# Danio rerio zyx Zyxin [F1QC03]

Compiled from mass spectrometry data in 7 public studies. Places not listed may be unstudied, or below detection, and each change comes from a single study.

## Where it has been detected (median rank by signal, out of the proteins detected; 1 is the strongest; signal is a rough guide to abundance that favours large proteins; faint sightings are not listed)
• ventricle	#930 of 5000 (1 study)
• heart atrium	#390 of 830 (1 study)
• atrium	#1100 of 5300 (1 study)
• PAC2 cells	#1600 of 6400 (1 study)
• heart	#730 of 1200 (1 study)
• larval trunk	#1900 of 5700 (1 study)
• endothelial cells	#1300 of 2000 (1 study)
• sperm	#2400 of 4700 (1 study)

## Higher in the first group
• zebrafish PAC2 embryonic cell line cultured cells; day 28 (late stationary phase) vs day 4 (early exponential phase): 1.8× (n=3)
• zebrafish PAC2 embryonic cell line cultured cells; day 18 (early stationary phase) vs day 7 (mid-exponential phase): 1.7× (n=3)